**Plasmodium falciparum PF3D7_1327000 – Uncharacterized protein [A0A5K1K8S6]**

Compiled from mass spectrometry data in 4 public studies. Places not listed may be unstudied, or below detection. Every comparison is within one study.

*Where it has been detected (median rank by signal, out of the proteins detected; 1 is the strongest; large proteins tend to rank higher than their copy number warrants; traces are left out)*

- gametocytes  rank 620 of 3300 (2 studies, 380 to 850)
- stage V gametocytes  rank 780 of 2300 (1 study)
- cultured cells  rank 2300 of 3900 (2 studies, 2100 to 2500)

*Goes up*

- asexual blood-stage Plasmodium falciparum 3D7 RBX1-HA DiCre parasites; rapamycin-induced RBX1 knockout vs DMSO, harvested at 44 h: 1.5× (n=5)